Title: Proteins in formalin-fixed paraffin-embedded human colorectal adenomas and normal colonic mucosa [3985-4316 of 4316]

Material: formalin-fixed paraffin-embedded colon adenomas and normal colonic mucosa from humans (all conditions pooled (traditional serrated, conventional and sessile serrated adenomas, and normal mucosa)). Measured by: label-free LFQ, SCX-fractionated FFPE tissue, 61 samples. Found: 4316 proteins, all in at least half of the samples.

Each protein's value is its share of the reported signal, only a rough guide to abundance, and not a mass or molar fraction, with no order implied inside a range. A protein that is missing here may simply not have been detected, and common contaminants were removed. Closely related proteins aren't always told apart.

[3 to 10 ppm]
gene	description
ABI3BP	Target of Nesh-SH3
AGPAT1	1-acyl-sn-glycerol-3-phosphate acyltransferase alpha
ALCAM	CD166 antigen
AMDHD2	N-acetylglucosamine-6-phosphate deacetylase
ANAPC1	Anaphase-promoting complex subunit 1
ARFGEF3	Brefeldin A-inhibited guanine nucleotide-exchange protein 3
ARID1B	AT-rich interactive domain-containing protein 1B
ASNS	Asparagine synthetase [glutamine-hydrolyzing]
ATG5	Autophagy protein 5
ATM	Serine-protein kinase ATM
BCAP29	B-cell receptor-associated protein 29
BMS1	Ribosome biogenesis protein BMS1 homolog
BRD2	Bromodomain-containing protein 2
C8A	Complement component C8 alpha chain
CD81	CD81 antigen
CDC27	Cell division cycle protein 27 homolog
CDCP1	CUB domain-containing protein 1
CFL2	Cofilin-2
CIAO2B	Cytosolic iron-sulfur assembly component 2B
CLNS1A	Methylosome subunit pICln
CPS1	Carbamoyl-phosphate synthase [ammonia], mitochondrial
CTSL	Procathepsin L
DMAC2L	ATP synthase subunit s, mitochondrial
DOCK9	Dedicator of cytokinesis protein 9
DOK2	Docking protein 2
EBP	3-beta-hydroxysteroid-Delta(8),Delta(7)-isomerase
EMC10	ER membrane protein complex subunit 10
ENAH	Protein enabled homolog
FAT1	Protocadherin Fat 1
FHOD1	FH1/FH2 domain-containing protein 1
FYTTD1	UAP56-interacting factor
GABPA	GA-binding protein alpha chain
GEMIN4	Gem-associated protein 4
GET4	Golgi to ER traffic protein 4 homolog
GPAT3	Glycerol-3-phosphate acyltransferase 3
GTF3C4	General transcription factor 3C polypeptide 4
GTPBP10	GTP-binding protein 10
HEATR5A	HEAT repeat-containing protein 5A
HGH1	Protein HGH1 homolog
IRS2	Insulin receptor substrate 2
KLC2	Kinesin light chain 2
L1CAM	Neural cell adhesion molecule L1
LBP	Lipopolysaccharide-binding protein
LCP2	Lymphocyte cytosolic protein 2
LGALS8	Galectin-8
MACROD1	ADP-ribose glycohydrolase MACROD1
MAGED2	Melanoma-associated antigen D2
MFAP4	Microfibril-associated glycoprotein 4
MFF	Mitochondrial fission factor
MIDEAS	Mitotic deacetylase-associated SANT domain protein
MIOS	GATOR2 complex protein MIOS
MON1B	Vacuolar fusion protein MON1 homolog B
MRPL51	Large ribosomal subunit protein mL51
MRPS24	Small ribosomal subunit protein uS3m
MXRA7	Matrix-remodeling-associated protein 7
NADK	NAD kinase
NDRG3	Protein NDRG3
NDUFAF1	Complex I intermediate-associated protein 30, mitochondrial
NFATC2IP	NFATC2-interacting protein
NOC3L	Nucleolar complex protein 3 homolog
NOP14	Nucleolar protein 14
NOP16	Nucleolar protein 16
OCRL	Inositol polyphosphate 5-phosphatase OCRL
OSBPL2	Oxysterol-binding protein-related protein 2
PDE5A	cGMP-specific 3',5'-cyclic phosphodiesterase
PDK2	[Pyruvate dehydrogenase (acetyl-transferring)] kinase isozyme 2, mitochondrial
PHKB	Phosphorylase b kinase regulatory subunit beta
PLBD2	Putative phospholipase B-like 2
PLEK	Pleckstrin
PLEKHA1	Pleckstrin homology domain-containing family A member 1
PNKD	Probable thioesterase PNKD
POLD3	DNA polymerase delta subunit 3
PSMG2	Proteasome assembly chaperone 2
PTK6	Protein-tyrosine kinase 6
PTPMT1	Phosphatidylglycerophosphatase and protein-tyrosine phosphatase 1
RBM12B	RNA-binding protein 12B
RETREG3	Reticulophagy regulator 3
RILP	Rab-interacting lysosomal protein
RINT1	RAD50-interacting protein 1
RNASEL	2-5A-dependent ribonuclease
RSRC2	Arginine/serine-rich coiled-coil protein 2
SCFD2	Sec1 family domain-containing protein 2
SDAD1	Protein SDA1 homolog
SDCBP	Syntenin-1
SIPA1L3	Signal-induced proliferation-associated 1-like protein 3
SMPDL3B	Acid sphingomyelinase-like phosphodiesterase 3b
SNX30	Sorting nexin-30
SORT1	Sortilin
SOWAHC	Ankyrin repeat domain-containing protein SOWAHC
SPTBN2	Spectrin beta chain, non-erythrocytic 2
SRA1	Steroid receptor RNA activator 1
SSU72	RNA polymerase II subunit A C-terminal domain phosphatase SSU72
STX17	Syntaxin-17
TCEAL3/TCEAL5	Transcription elongation factor A protein-like 3
THEMIS2	Protein THEMIS2
THOC3	THO complex subunit 3
THOC5	THO complex subunit 5
TIMM10	Mitochondrial import inner membrane translocase subunit Tim10
TMEM120A	Transmembrane protein 120A
TMOD1	Tropomodulin-1
TOP2A	DNA topoisomerase 2-alpha
TRIM16	Tripartite motif-containing protein 16
TRIM47	E3 ubiquitin-protein ligase TRIM47
TUBA1C	Tubulin alpha-1C chain
UBE4B	Ubiquitin conjugation factor E4 B
UBR1	E3 ubiquitin-protein ligase UBR1
UBR5	E3 ubiquitin-protein ligase UBR5
VPS39	Vam6/Vps39-like protein
WLS	Protein wntless homolog
XPC	
XPNPEP3	Xaa-Pro aminopeptidase 3
XRCC4	DNA repair protein XRCC4
ZNF598	E3 ubiquitin-protein ligase ZNF598
ZNF622	Cytoplasmic 60S subunit biogenesis factor ZNF622

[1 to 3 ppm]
gene name	name
A8K1E1	DNA mismatch repair protein MSH3
ABCB8	Mitochondrial potassium channel ATP-binding subunit
ABHD6	Monoacylglycerol lipase ABHD6
ACTR10	Actin-related protein 10
AFG2B	ATPase family gene 2 protein homolog B
AGAP3	Arf-GAP with GTPase, ANK repeat and PH domain-containing protein 3
AHR	Aryl hydrocarbon receptor
ARB2A	Cotranscriptional regulator ARB2A
ARMC8	Armadillo repeat-containing protein 8
ARMH3	Armadillo-like helical domain-containing protein 3
ATG4B	Cysteine protease ATG4B
B3KRJ9	Splicing regulatory glutamine/lysine-rich protein 1
B4GALNT2	Beta-1,4 N-acetylgalactosaminyltransferase 2
BAIAP2	BAR/IMD domain-containing adapter protein 2
BCKDK	Branched-chain alpha-ketoacid dehydrogenase kinase
BRAT1	Integrator complex assembly factor BRAT1
BSDC1	BSD domain-containing protein 1
BTD	Biotinidase
BUD31	Protein BUD31 homolog
C19orf25	UPF0449 protein C19orf25
C6	Complement component C6
C7	Complement component C7
CAV2	Caveolin-2
CC2D1B	Coiled-coil and C2 domain-containing protein 1B
CCDC86	Coiled-coil domain-containing protein 86
CCNY	Cyclin-Y
CD109	CD109 antigen
CDK6	Cyclin-dependent kinase 6
CDX2	Homeobox protein CDX-2
CELA3A	Chymotrypsin-like elastase family member 3A
CGGBP1	CGG triplet repeat-binding protein 1
CHAMP1	Chromosome alignment-maintaining phosphoprotein 1
CLIC3	Chloride intracellular channel protein 3
CLIC6	Chloride intracellular channel protein 6
CNOT10	CCR4-NOT transcription complex subunit 10
COMMD4	COMM domain-containing protein 4
COMTD1	Catechol O-methyltransferase domain-containing protein 1
CPNE2	Copine-2
CROT	Peroxisomal carnitine O-octanoyltransferase
CYP2J2	Cytochrome P450 2J2
CYRIA	CYFIP-related Rac1 interactor A
CYTH2	Cytohesin-2
DCAF1	DDB1- and CUL4-associated factor 1
DCAKD	Dephospho-CoA kinase domain-containing protein
DCLK1	Serine/threonine-protein kinase DCLK1
DDR1	Epithelial discoidin domain-containing receptor 1
DDX24	ATP-dependent RNA helicase DDX24
DDX56	Probable ATP-dependent RNA helicase DDX56
DGKQ	Diacylglycerol kinase theta
DIMT1	Dimethyladenosine transferase
DMAP1	DNA methyltransferase 1-associated protein 1
DNAJB12	DnaJ homolog subfamily B member 12
DNTTIP2	Deoxynucleotidyltransferase terminal-interacting protein 2
DPH2	2-(3-amino-3-carboxypropyl)histidine synthase subunit 2
DPYD	Dihydropyrimidine dehydrogenase [NADP(+)]
DTNBP1	Dysbindin
DYNLT1	Dynein light chain Tctex-type 1
ECE1	Endothelin-converting enzyme 1
ECHDC2	Enoyl-CoA hydratase domain-containing protein 2, mitochondrial
ECSIT	Evolutionarily conserved signaling intermediate in Toll pathway, mitochondrial
ELMO2	Engulfment and cell motility protein 2
ELP6	Elongator complex protein 6
EMC7	Endoplasmic reticulum membrane protein complex subunit 7
ENGASE	Cytosolic endo-beta-N-acetylglucosaminidase
EP400	E1A-binding protein p400
EPB41L5	Band 4.1-like protein 5
ERAL1	GTPase Era, mitochondrial
ERICH1	Glutamate-rich protein 1
FAM83E	Protein FAM83E
FAM83F	Protein FAM83F
FBLN2	Fibulin-2
FBXO7	F-box only protein 7
FILIP1L	Filamin A-interacting protein 1-like
FRG1	Protein FRG1
GFM2	Ribosome-releasing factor 2, mitochondrial
GIMAP1	GTPase IMAP family member 1
GIMAP7	GTPase IMAP family member 7
GIMAP8	GTPase IMAP family member 8
GOLGA1	Golgin subfamily A member 1
GOSR2	Golgi SNAP receptor complex member 2
GPC6	Glypican-6
GPErik	Glycophorin-A
GTF3C2	General transcription factor 3C polypeptide 2
GTPBP3	GTPBP3 protein
HEATR3	HEAT repeat-containing protein 3
HLA-DQA1	HLA class II histocompatibility antigen, DQ alpha 1 chain
HSCB	Iron-sulfur cluster co-chaperone protein HscB
IFIT5	Interferon-induced protein with tetratricopeptide repeats 5
IGFALS	Insulin-like growth factor-binding protein complex acid labile subunit
IKBKG	NF-kappa-B essential modulator
IMPDH1	Inosine-5'-monophosphate dehydrogenase 1
INPP4A	Inositol polyphosphate-4-phosphatase type I A
INPP4B	Inositol polyphosphate 4-phosphatase type II
INPPL1	Phosphatidylinositol 3,4,5-trisphosphate 5-phosphatase 2
IRAG1	Inositol 1,4,5-triphosphate receptor associated 1
ITIH5	Inter-alpha-trypsin inhibitor heavy chain H5
KCNN4	Intermediate conductance calcium-activated potassium channel protein 4
KLF5	Krueppel-like factor 5
KRT7	Keratin, type II cytoskeletal 7
LDAH	Lipid droplet-associated hydrolase
LDB3	LIM domain-binding protein 3
LEO1	RNA polymerase-associated protein LEO1
LGALS7	Galectin-7
LGALSL	Galectin-related protein
LIMD1	LIM domain-containing protein 1
LIPE	Hormone-sensitive lipase
LPXN	Leupaxin
LRATD2	Protein LRATD2
LRSAM1	E3 ubiquitin-protein ligase LRSAM1
LRWD1	Leucine-rich repeat and WD repeat-containing protein 1
LSG1	Large subunit GTPase 1 homolog
LSM7	U6 snRNA-associated Sm-like protein LSm7
LTN1	E3 ubiquitin-protein ligase listerin
MAP3K5	Mitogen-activated protein kinase kinase kinase 5
MEN1	Menin
METTL13	eEF1A lysine and N-terminal methyltransferase
METTL16	RNA N(6)-adenosine-methyltransferase METTL16
MFN1	Mitofusin-1
MICAL3	[F-actin]-monooxygenase MICAL3
MLF2	Myeloid leukemia factor 2
MOCS3	Adenylyltransferase and sulfurtransferase MOCS3
MRC2	C-type mannose receptor 2
MTFR1L	Mitochondrial fission regulator 1-like
MTHFS	5-formyltetrahydrofolate cyclo-ligase
MZT2B/MZT2A	Mitotic-spindle organizing protein 2B
NACC1	Nucleus accumbens-associated protein 1
ND1	NADH-ubiquinone oxidoreductase chain 1
NF1	Neurofibromin
NIP7	60S ribosome subunit biogenesis protein NIP7 homolog
NLRX1	NLR family member X1
NOC4L	Nucleolar complex protein 4 homolog
NOL9	Polynucleotide 5'-hydroxyl-kinase NOL9
NUBP2	Cytosolic Fe-S cluster assembly factor NUBP2
NUP37	Nucleoporin Nup37
OAS2	2'-5'-oligoadenylate synthase 2
OVCA2	Esterase OVCA2
P2RX4	P2X purinoceptor 4
P3H1	Prolyl 3-hydroxylase 1
PCIF1	mRNA (2'-O-methyladenosine-N(6)-)-methyltransferase
PDPK1/PDPK2P	3-phosphoinositide-dependent protein kinase 1
PDZD8	PDZ domain-containing protein 8
PHACTR4	Phosphatase and actin regulator 4
PI4K2A	Phosphatidylinositol 4-kinase type 2-alpha
PIN1	Peptidyl-prolyl cis-trans isomerase NIMA-interacting 1
PITPNM1	Membrane-associated phosphatidylinositol transfer protein 1
PKN1	Serine/threonine-protein kinase N1
PLCB4	1-phosphatidylinositol 4,5-bisphosphate phosphodiesterase beta-4
PLCD1	1-phosphatidylinositol 4,5-bisphosphate phosphodiesterase delta-1
PLD1	Phospholipase D1
PLSCR1	Phospholipid scramblase 1
PLTP	Phospholipid transfer protein
POU2F1/POU2F3	POU domain, class 2, transcription factor 1
PPIE	Peptidyl-prolyl cis-trans isomerase E
PPM1F	Protein phosphatase 1F
PPP1R14B	Protein phosphatase 1 regulatory subunit 14B
PRAF2	PRA1 family protein 2
PTGIS	Prostacyclin synthase
PTPN9	Tyrosine-protein phosphatase non-receptor type 9
PWP2	Periodic tryptophan protein 2 homolog
PXDN	Peroxidasin homolog
QSOX2	Sulfhydryl oxidase 2
QTRT2	Queuine tRNA-ribosyltransferase accessory subunit 2
RAB12	Ras-related protein Rab-12
RABGEF1	Rab5 GDP/GTP exchange factor
RAP1GAP2	Rap1 GTPase-activating protein 2
RCL1	RNA 3'-terminal phosphate cyclase-like protein
RCN3	Reticulocalbin-3
RHOT1	Mitochondrial Rho GTPase 1
RIF1	Telomere-associated protein RIF1
RMC1	Regulator of MON1-CCZ1 complex
RPL22L1	Ribosomal protein eL22-like
RPL7L1	Ribosomal protein uL30-like
RPP30	Ribonuclease P protein subunit p30
RPS6KA5	Ribosomal protein S6 kinase alpha-5
SDR39U1	Epimerase family protein SDR39U1
SIRT6	NAD-dependent protein deacylase sirtuin-6
SMAD1	Mothers against decapentaplegic homolog 1
SNX15	Sorting nexin-15
SPAG7	Sperm-associated antigen 7
SRXN1	Sulfiredoxin-1
STAU2	Double-stranded RNA-binding protein Staufen homolog 2
STK26	Serine/threonine-protein kinase 26
STX16	Syntaxin-16
SUGP2	SURP and G-patch domain-containing protein 2
TAB1	TGF-beta-activated kinase 1 and MAP3K7-binding protein 1
TACO1	Translational activator of cytochrome c oxidase 1
TC2N	Tandem C2 domains nuclear protein
TEX10	Testis-expressed protein 10
TFCP2	Alpha-globin transcription factor CP2
TFIP11	Tuftelin-interacting protein 11
TIMM23B	Mitochondrial import inner membrane translocase subunit Tim23B
TLE2	Transducin-like enhancer protein 2
TMEM14C	Transmembrane protein 14C
TMEM245	Transmembrane protein 245
TMPPE	Transmembrane protein with metallophosphoesterase domain
TMSB4X	Thymosin beta-4
TPD52L1	Tumor protein D53
TRAPPC12	Trafficking protein particle complex subunit 12
TRAPPC8	Trafficking protein particle complex subunit 8
TRAPPC9	Trafficking protein particle complex subunit 9
TRIM26	Tripartite motif-containing protein 26
TTC1	Tetratricopeptide repeat protein 1
UAP1L1	UDP-N-acetylhexosamine pyrophosphorylase-like protein 1
UBAC1	Ubiquitin-associated domain-containing protein 1
USP34	Ubiquitin carboxyl-terminal hydrolase 34
VARS2	Valine--tRNA ligase, mitochondrial
VIRMA	Protein virilizer homolog
WAPL	Wings apart-like protein homolog
WDR37	WD repeat-containing protein 37
XIAP	E3 ubiquitin-protein ligase XIAP
YIPF3	Protein YIPF3
YTHDC2	3'-5' RNA helicase YTHDC2
ZC3HAV1L	Zinc finger CCCH-type antiviral protein 1-like

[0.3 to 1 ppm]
gene name	protein
CAMK4	Calcium/calmodulin-dependent protein kinase type IV
NXN	Nucleoredoxin
PPP4R3B	Serine/threonine-protein phosphatase 4 regulatory subunit 3B
REEP6	Receptor expression-enhancing protein 6

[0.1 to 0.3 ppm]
gene	protein name
TG	Thyroglobulin